Title: A0A287PHL1 (Uncharacterized protein), Hordeum vulgare

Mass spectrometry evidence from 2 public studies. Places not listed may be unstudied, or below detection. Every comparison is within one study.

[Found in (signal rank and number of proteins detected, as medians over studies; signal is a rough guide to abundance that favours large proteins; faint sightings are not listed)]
* root tip: no. 110 of 3900 (1 study)
* root: no. 100 of 1900 (1 study)
* shoot: no. 150 of 1800 (1 study)

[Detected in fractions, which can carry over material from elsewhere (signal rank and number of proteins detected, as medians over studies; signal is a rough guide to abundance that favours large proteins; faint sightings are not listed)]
* root tip, chromosome-depleted fraction: no. 400 of 4200 (1 study)
* root tip, chromosomes: no. 490 of 3400 (1 study)